Title: LARS2 Leucine--tRNA ligase, mitochondrial in Homo sapiens [Q15031] (entries 1 to 231 of 694)

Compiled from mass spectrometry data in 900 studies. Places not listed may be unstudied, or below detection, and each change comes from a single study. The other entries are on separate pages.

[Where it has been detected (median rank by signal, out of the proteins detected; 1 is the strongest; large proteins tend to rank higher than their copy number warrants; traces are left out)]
  N/TERT-1 keratinocytes  no. 620 of 6900 (1 study)
  K029A cells  no. 610 of 6600 (1 study)
  proximal tubular epithelial cells  no. 640 of 6400 (1 study)
  iPSC-derived midbrain progenitor cells  no. 760 of 6700 (1 study)
  Huh7 cells (Homo sapiens with MERS coronavirus)  no. 800 of 6900 (1 study)
  prostate tumor orthograft (Homo sapiens with Mus musculus)  no. 570 of 3000 (1 study)
  kidney tubules  no. 790 of 5000 (1 study)
  LNCaP AI cells  no. 980 of 6700 (1 study)
  kidney tubulointerstitium  no. 1000 of 6800 (1 study)
  GSC456 glioblastoma stem cells  no. 1100 of 7000 (1 study)
  NCI-H660 cells  no. 1300 of 9500 (1 study)
  prefrontal cortex  no. 1300 of 8500 (1 study)
  THP-1 macrophages (Homo sapiens with Vaccinia virus)  no. 1200 of 7200 (1 study)
  LNCaP cells  no. 990 of 5000 (8 studies, middle half 910 to 1200)
  293T cells (Homo sapiens with Severe acute respiratory syndrome coronavirus 2)  no. 1200 of 7600 (1 study)
  OVCAR-8 cells  no. 1200 of 6300 (2 studies, 60 to 2300)
  ovarian clear cell carcinoma cells  no. 1200 of 6100 (1 study)
  NCI-H292 cells  no. 680 of 2000 (1 study)
  MNT-1 cells  no. 1200 of 5800 (2 studies, 650 to 1700)
  SW1463 cells  no. 1400 of 8600 (1 study)
  myotubes  no. 1100 of 4800 (1 study)
  induced neurons  no. 1300 of 7600 (3 studies, 720 to 1500)
  cervical squamous cell carcinoma cells  no. 1200 of 6300 (1 study)
  HBLAK cells  no. 780 of 2400 (1 study)
  lymphoma cell lines  no. 1500 of 9100 (1 study)
  induced hepatocytes  no. 1200 of 5900 (1 study)
  BT12 cells  no. 790 of 2400 (1 study)
  iPSC-derived retinal pigment epithelium  no. 1500 of 7600 (1 study)
  KM12SM cells  no. 1400 of 6700 (1 study)
  A2780 cells  no. 1400 of 7300 (3 studies, 1300 to 1900)
  colorectal adenoma  no. 1200 of 5200 (2 studies, 1000 to 1400)
  iPSC-derived neural cells  no. 1600 of 8300 (1 study)
  22Rv1 cells  no. 1200 of 5200 (7 studies, 1000 to 2800)
  fibroblasts (Homo sapiens with Human betaherpesvirus 5)  no. 1400 of 6900 (1 study)
  metastatic pancreatic ductal adenocarcinoma tumor  no. 1500 of 7000 (1 study)
  midbrain organoids  no. 1400 of 6300 (1 study)
  D283 Med cells  no. 1700 of 9600 (1 study)
  H460 cells  no. 1400 of 6500 (1 study)
  JJN-3 cells  no. 1600 of 8400 (1 study)
  MEL202 R625G-DEG cells  no. 1600 of 7900 (1 study)
  glioma stem cells  no. 1500 of 7000 (3 studies, 1000 to 1700)
  Huh7 cells (Homo sapiens with SARS coronavirus)  no. 1500 of 6500 (1 study)
  LGG275 astrocytoma cells  no. 1300 of 5300 (1 study)
  NB1 cells  no. 1700 of 8300 (2 studies, 760 to 2600)
  RC-K8 cells  no. 1700 of 7800 (1 study)
  trophectoderm-like cells  no. 1700 of 8600 (1 study)
  anterior lens capsule  no. 1400 of 5500 (1 study)
  OVSAHO cells  no. 1300 of 5000 (1 study)
  pancreatic cancer cells  no. 1500 of 6300 (3 studies, 570 to 2900)
  NALM-6 cells  no. 1700 of 8100 (1 study)
  OV231 cells  no. 1600 of 7200 (1 study)
  heart left ventricle  no. 1600 of 6800 (2 studies, 1500 to 1600)
  1BR3-hTERT cells  no. 1600 of 7400 (1 study)
  A375R cells  no. 1400 of 5600 (1 study)
  KCNR cells  no. 1800 of 8700 (1 study)
  mesangial cells  no. 1600 of 6800 (1 study)
  osteoblasts  no. 1600 of 7100 (1 study)
  kidney cortex  no. 1300 of 4600 (2 studies, 1200 to 1400)
  GP2d cells  no. 1500 of 6200 (1 study)
  iPSC-derived cardiac cells  no. 1600 of 6800 (1 study)
  1411H cells  no. 900 of 2100 (1 study)
  T-ALL cells  no. 1700 of 7500 (1 study)
  ME-1 cells  no. 1500 of 5800 (1 study)
  LS180 cells  no. 2100 of 11000 (1 study)
  iPSC-derived neuronal cells  no. 1700 of 7600 (1 study)
  left atrium  no. 1400 of 5300 (1 study)
  HL-60 cells  no. 1500 of 5500 (4 studies, 1200 to 1600)
  Mast97 cells  no. 1900 of 8700 (1 study)
  BE(2)-C cells  no. 1700 of 7400 (1 study)
  osteosarcoma cells  no. 1700 of 7100 (1 study)
  K562 cells  no. 1600 of 6200 (20 studies, middle half 1300 to 1900)
  293T cells  no. 1500 of 5400 (2 studies, 1200 to 1800)
  SaOS-2 cells  no. 1700 of 7000 (1 study)
  KM12C cells  no. 1700 of 6800 (1 study)
  right ventricle myocardium  no. 1000 of 2600 (1 study)
  giant cell tumor of bone cells  no. 1700 of 7000 (1 study)
  BT-549 cells  no. 1700 of 7000 (3 studies, 1300 to 2100)
  right atrium  no. 1500 of 5200 (2 studies, 1300 to 1600)
  tumor  no. 1600 of 6200 (1 study)
  HCCLM3 cells  no. 1600 of 5800 (1 study)
  U1 cells (Homo sapiens with Human immunodeficiency virus 1)  no. 1700 of 6400 (1 study)
  retinal pigment epithelium  no. 1700 of 7100 (1 study)
  MEG-01 cells  no. 1800 of 7300 (2 studies, 1200 to 2400)
  HFFF2 cells (Homo sapiens with Human betaherpesvirus 5)  no. 1700 of 6800 (1 study)
  neural progenitor cells  no. 1700 of 6500 (4 studies, 1200 to 3100)
  Ishikawa cells  no. 1500 of 5400 (2 studies, 1400 to 1600)
  SCC13 cells  no. 1400 of 4400 (1 study)
  SNU-C5 cells (Homo sapiens with Escherichia coli)  no. 2000 of 9100 (1 study)
  glioblastoma stem cells  no. 1100 of 2900 (2 studies, 800 to 1500)
  skin tumor  no. 1700 of 6500 (1 study)
  choroid plexus organoids  no. 1700 of 6300 (1 study)
  LS1034 cells  no. 1900 of 7900 (1 study)
  cancer cell lines  no. 1800 of 6900 (2 studies, 1000 to 2600)
  OKF6/TERT1 cells  no. 1400 of 4100 (1 study)
  embryonic stem cells  no. 1800 of 7100 (6 studies, 920 to 3100)
  cultured breast cell line  no. 1800 of 6900 (1 study)
  RMG-1 cells  no. 1100 of 2500 (1 study)
  HAP1 cells  no. 1900 of 7100 (11 studies, middle half 1200 to 2300)
  PEO1 cells  no. 1800 of 6300 (1 study)
  white matter  no. 1800 of 6900 (1 study)
  patient-derived tumoroids  no. 1800 of 6600 (1 study)
  HEK293T cells  no. 1700 of 5400 (41 studies, middle half 1300 to 2200)
  U-87 MG cells  no. 1900 of 7400 (3 studies, 620 to 2100)
  differentiated neurons  no. 1300 of 3200 (1 study)
  VM-Cub-1 cells  no. 1100 of 2400 (1 study)
  HEK293T cells (Homo sapiens with Severe acute respiratory syndrome coronavirus 2)  no. 1600 of 5200 (1 study)
  brain  no. 1700 of 5700 (2 studies, 1600 to 1800)
  SW620 cells  no. 1800 of 6700 (4 studies, 1700 to 2300)
  kidney tubular epithelial cells  no. 2200 of 9200 (1 study)
  HPAC cells  no. 1800 of 6100 (1 study)
  neural stem cells  no. 2100 of 8400 (2 studies, 2000 to 2200)
  SNU-C5 cells  no. 2000 of 8000 (1 study)
  HepG2 cells  no. 1800 of 5800 (21 studies, middle half 1600 to 2200)
  MAST109 cells  no. 2100 of 8700 (1 study)
  naive pluripotent stem cells  no. 1500 of 4300 (1 study)
  WM239A cells  no. 2000 of 7200 (1 study)
  AMO-1 cells  no. 1700 of 5300 (1 study)
  bladder cancer cell lines  no. 1600 of 4900 (1 study)
  143B cells  no. 1600 of 4500 (1 study)
  PC-3 cells  no. 1900 of 6400 (9 studies, middle half 1400 to 2000)
  SK-MEL-28 cells  no. 1900 of 7000 (2 studies, 1900 to 2000)
  valve interstitial cells  no. 2000 of 7600 (1 study)
  A549-hACE2 cells  no. 1900 of 6700 (1 study)
  HFFF-TERT fibroblasts (Homo sapiens with Human betaherpesvirus 5)  no. 2000 of 7000 (2 studies, 1500 to 2400)
  PL-21 cells  no. 1800 of 5700 (1 study)
  WaGa cells (Homo sapiens with Merkel cell polyomavirus)  no. 1500 of 4200 (1 study)
  Flp-In T-REx 293 cells  no. 2200 of 8300 (1 study)
  perirhinal cortex  no. 1700 of 4900 (1 study)
  Purkinje cells  no. 1400 of 3400 (1 study)
  acute myeloid leukemia cells  no. 1600 of 4300 (1 study)
  CA1 region of hippocampus  no. 1700 of 5300 (1 study)
  bone marrow mesenchymal stem cells  no. 2000 of 7100 (1 study)
  THP-1 cells  no. 1800 of 5900 (13 studies, middle half 1700 to 2500)
  cultured cancer cells  no. 2200 of 8300 (1 study)
  mammary epithelial and breast cancer cell lines  no. 1600 of 4300 (1 study)
  induced pluripotent stem cells  no. 2000 of 7300 (17 studies, middle half 1500 to 2300)
  iPSC-derived dopaminergic neurons  no. 2200 of 8800 (1 study)
  pericytes  no. 1900 of 6500 (1 study)
  BT-474 cells  no. 1800 of 5800 (4 studies, 1800 to 2600)
  medulloblastoma tumor  no. 2200 of 8300 (1 study)
  Huh7 cells  no. 2100 of 7400 (9 studies, middle half 1900 to 2700)
  OCI-Ly1 cells  no. 2200 of 7900 (1 study)
  differentiated neural progenitor cells  no. 1900 of 5900 (1 study)
  lung adenocarcinoma cells  no. 2100 of 7100 (2 studies, 1700 to 2500)
  A549-hACE2 cells (Homo sapiens with Severe acute respiratory syndrome coronavirus 2)  no. 2000 of 6700 (1 study)
  RKO cells  no. 1800 of 5600 (8 studies, middle half 1500 to 2100)
  OMM2.3 cells  no. 1400 of 3300 (1 study)
  SW480 cells  no. 2100 of 7400 (6 studies, 1600 to 3000)
  T47D cells  no. 1700 of 4800 (7 studies, 1000 to 2000)
  cortical organoids  no. 1700 of 4900 (4 studies, 900 to 2200)
  KG-1a cells  no. 1900 of 6000 (1 study)
  KURAMOCHI cells  no. 1800 of 5100 (1 study)
  colorectal tumor  no. 2000 of 6100 (3 studies, 1900 to 3100)
  brainstem  no. 1600 of 4000 (1 study)
  RH36 cells  no. 1600 of 4300 (1 study)
  synovial membrane  no. 2100 of 7000 (1 study)
  stem cell-derived cerebral organoids  no. 1900 of 5600 (1 study)
  KYSE-270 cells  no. 2300 of 8300 (1 study)
  NCI-H929 cells  no. 2300 of 8500 (1 study)
  LP-1 cells  no. 2300 of 8100 (1 study)
  KM12L4a cells  no. 1900 of 5600 (1 study)
  mammary xenograft tumor (Homo sapiens with Mus musculus)  no. 2300 of 8100 (1 study)
  MCF10A cells  no. 2100 of 6800 (6 studies, 1400 to 2500)
  CD4+ T cells  no. 2200 of 7700 (2 studies, 1700 to 2800)
  T2 cells  no. 1800 of 4700 (1 study)
  A549-ACE2 cells  no. 1800 of 5100 (3 studies, 1700 to 2400)
  diffuse intrinsic pontine glioma cells  no. 1300 of 2600 (1 study)
  RD cells  no. 2300 of 7700 (2 studies, 1600 to 3000)
  A549-ACE2 cells (Homo sapiens with Severe acute respiratory syndrome coronavirus 2)  no. 1900 of 5200 (3 studies, 1800 to 2600)
  entorhinal cortex  no. 1800 of 4800 (1 study)
  KG-1 cells  no. 2000 of 6000 (1 study)
  PLB-985 cells  no. 2000 of 5900 (1 study)
  glioblastoma cells  no. 2200 of 6800 (4 studies, 1100 to 5200)
  Calu-3 cells  no. 2300 of 7400 (2 studies, 1800 to 2700)
  T-REx-293 cells  no. 2200 of 7100 (2 studies, 2000 to 2400)
  occipital artery  no. 1700 of 4200 (1 study)
  OCI-AML2 cells  no. 1900 of 5200 (2 studies, 1400 to 2500)
  fibroblasts (Homo sapiens with human cytomegalovirus)  no. 2100 of 6600 (1 study)
  left ventricle  no. 1900 of 5000 (5 studies, 1300 to 2800)
  KBM-7 cells  no. 2300 of 7500 (1 study)
  BT-20 cells  no. 2100 of 6000 (2 studies, 1400 to 2800)
  medulloblastoma  no. 2300 of 7700 (2 studies, 2200 to 2500)
  hepatocyte-like cells  no. 1500 of 3300 (1 study)
  luminal progenitor cells  no. 2100 of 5800 (1 study)
  Expi293F cells  no. 1600 of 3400 (1 study)
  DKFZ-BT66 cells  no. 2000 of 5700 (1 study)
  Huh7 cells (Homo sapiens with Severe acute respiratory syndrome coronavirus 2)  no. 2100 of 5900 (2 studies, 1200 to 2900)
  colon  no. 1800 of 4400 (4 studies, 1200 to 2800)
  temporal artery  no. 1700 of 4200 (1 study)
  colon goblet cells  no. 2200 of 6800 (1 study)
  PNT1A cells  no. 2000 of 5300 (1 study)
  fibroblasts  no. 2300 of 7300 (3 studies, 2000 to 3600)
  testis  no. 2100 of 5700 (1 study)
  VCaP cells  no. 2200 of 6300 (2 studies, 1400 to 2900)
  tumor pericytes  no. 2000 of 5600 (1 study)
  MIA PaCa-2 cells  no. 2200 of 6100 (8 studies, middle half 1900 to 2300)
  OVCAR-3 cells  no. 2600 of 8700 (2 studies, 2100 to 3100)
  MO3.13 cells  no. 1100 of 1700 (1 study)
  colon organoids  no. 2000 of 5400 (2 studies, 1100 to 3000)
  HEK293 cells  no. 2300 of 6600 (39 studies, middle half 1700 to 2600)
  iPSC-derived neurons  no. 2300 of 6800 (6 studies, 1500 to 3100)
  temporal cortex  no. 1900 of 4800 (2 studies, 1600 to 2300)
  SU.86.86 cells  no. 2500 of 7900 (1 study)
  limbal epithelial stem cells  no. 1800 of 4100 (1 study)
  MOLT-4 cells  no. 2100 of 5600 (2 studies, 1900 to 2200)
  pancreatic neuroendocrine neoplasm  no. 2300 of 7000 (1 study)
  dermal microvascular endothelial cells  no. 2300 of 6700 (2 studies, 1900 to 2700)
  NB4 cells  no. 2200 of 6000 (1 study)
  NCI-H1975 cells  no. 2500 of 7900 (1 study)
  SK-MEL-2 cells  no. 2300 of 6600 (1 study)
  cerebral organoids  no. 2300 of 6500 (6 studies, 1200 to 3200)
  iPSC-derived cortical neurons  no. 2100 of 5500 (2 studies, 1500 to 2700)
  ReN-derived astrocytes  no. 1400 of 2300 (1 study)
  vertebra bone marrow  no. 2100 of 5400 (1 study)
  iPSC-derived astrocytes  no. 2300 of 6800 (4 studies, 970 to 3000)
  SH-SY5Y cells  no. 2500 of 7500 (11 studies, middle half 2200 to 2900)
  melanoma  no. 2400 of 7400 (2 studies, 2300 to 2500)
  MDA-MB-231 cells  no. 2100 of 5700 (23 studies, middle half 1800 to 2800)
  C-28/I2 cells  no. 1800 of 3800 (1 study)
  RS4;11 cells  no. 2200 of 5800 (1 study)
  MM.1S cells  no. 2200 of 5900 (7 studies, 1600 to 3300)
  C3A cells  no. 1700 of 3400 (1 study)
  92-1 cells  no. 1500 of 2900 (1 study)
  MDA-MB-231-LM2 cells  no. 2100 of 5600 (1 study)
  kidney  no. 1800 of 3900 (5 studies, 1200 to 1800)
  Jurkat cells  no. 2300 of 6500 (14 studies, middle half 1900 to 2500)
  U937 cells  no. 2100 of 5400 (6 studies, 1600 to 3000)
  thyroid  no. 1300 of 2200 (1 study)
  CHP-212 cells  no. 1300 of 1900 (1 study)
  MM6 cells  no. 2200 of 5900 (1 study)
  breast tumor  no. 2000 of 4900 (3 studies, 2000 to 2800)